Title: Lipids in aerial parts of eggplant (Solanum melongena), negative-ion LC-MS

Whole aerial parts of 37-day-old, soil-grown eggplant plants were freeze-dried and milled. Lipids were extracted with methyl tert-butyl ether and methanol. They were separated by reversed-phase liquid chromatography and detected by quadrupole time-of-flight mass spectrometry in negative-ion mode. Annotation was done with MS-DIAL 4, a software lipid atlas using retention time and fragmentation spectra.

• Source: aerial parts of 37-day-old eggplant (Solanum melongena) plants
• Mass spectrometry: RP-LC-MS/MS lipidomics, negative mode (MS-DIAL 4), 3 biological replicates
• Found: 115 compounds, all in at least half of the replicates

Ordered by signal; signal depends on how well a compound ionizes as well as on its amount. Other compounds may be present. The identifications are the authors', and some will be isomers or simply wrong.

• MGDG 18:3_18:3
• MGDG 16:3_18:3
• DGDG 18:3_18:3
• PC 16:0_18:2
• SQDG 18:3_18:3
• SQDG 16:0_18:3
• PG 16:0_18:3
• SQDG 16:0_18:2
• SQDG 16:0_16:0
• PE 16:0_18:2
• PC 18:2_18:2
• DGDG 16:0_18:3
• DGDG 16:3_18:3
• Cer-AP t18:1/24:0+O
• MGDG 18:2_18:3
• PC 16:0_18:1
• SQDG 18:2_18:3
• PE 18:0_18:2
• PG 16:1_18:3
• PE 18:2_18:2
• AHexSIS 16:0
• PC 18:0_18:2
• MGDG 16:0_18:2
• PG 16:0_18:2
• PG 16:0_16:0
• PC 16:0_18:3
• AHexSTS 16:0
• PE 20:0_18:2
• PC 18:0_18:3
• MGDG 18:2_18:2
• PC 18:1_18:2
• DGDG 16:0_18:2
• FA 18:3
• PE 18:1_18:2
• PG 16:0_16:1
• Cer-AP t18:1/26:0+O
• MGDG 16:0_18:3
• DGDG 16:2_18:3
• PC 18:2_18:3
• HexCer 18:1;O3/22:0;O
• AHexSTS 18:0
• PE 22:0_18:2
• LPC 18:2
• DGDG 18:2_18:3
• MGDG 16:0_18:1
• PG 16:0_18:0
• LPG 16:1
• AHexSIS 18:0
• PI 16:0_18:2
• Cer-NP t18:1/24:0
• FA 18:2
• PE 24:0_18:2
• PC 18:0_18:1
• MGDG 16:1_18:3
• PG 16:0_18:1
• PE 16:0_18:3
• PE 18:2_18:3
• LPE 18:2
• AHexSIS 18:2
• LPG 16:0
• MGDG 18:0_18:2
• ADGGA 16:0_16:0_18:2
• HexCer 16:2;O2/26:0;O
• AHexSIS 18:3
• Cer-AP t18:1/25:0+O
• DGDG 18:0_18:3
• PG 18:3_18:3
• HexCer 18:1;O3/24:0;O
• Cer-AP t18:1/23:0+O
• PA-Me 16:0_18:2
• FA 16:0
• HexCer 18:1;O3/26:0;O
• PC 20:0_18:2
• SQDG 18:1_18:3
• DGDG 16:0_18:1
• PI 16:0_18:3
• PE 20:0_18:3
• Cer-AP t18:0/24:0+O
• MGDG 18:1_18:2
• SQDG 18:0_18:3
• SQDG 17:0_18:3
• Cer-NP t18:1/26:0
• Cer-AP t18:1/22:0+O
• PE 20:1_18:2
• ADGGA 16:0_18:2_18:2
• DGDG 18:1_18:3
• DGDG 18:0_18:2
• SQDG 18:0_18:2
• PI 18:2_18:3
• PA-Me 18:2_18:3
• FA 18:0
• PA-Me 18:2_18:2
• DGDG 16:1_18:3
• PE 18:3_18:3
• PC 18:3_18:3
• PG 18:0_16:1
• PI 18:1_18:3
• PG 18:3_18:4
• PI 18:0_18:2
• PI 16:0_18:1
• PA-Me 16:0_18:3
• FA 18:1
• SQDG 15:0_18:3
• ADGGA 16:0_16:0_18:3
• Cer-NP t18:0/24:0
• HexCer 22:0;O2/12:1;O
• SQDG 16:3_18:3
• DGDG 17:0_18:3
• HexCer 18:1;O3/16:0;O
• FA 24:0
• PS 24:0_18:2
• PA-Me 18:3_18:3
• HexCer 18:1;O3/28:0;O
• DGGA 16:0_18:2
• FA 20:2

Galactolipids and the sulfolipid SQDG dominate, as expected for green tissue. MGDG 18:3_18:3 ranks first and MGDG 16:3_18:3 second. Phytoceramides with trihydroxy (t18:1) bases and acylated steryl glucosides (AHexSIS, AHexSTS) are also well represented; signal intensity does not translate directly into amount across lipid classes.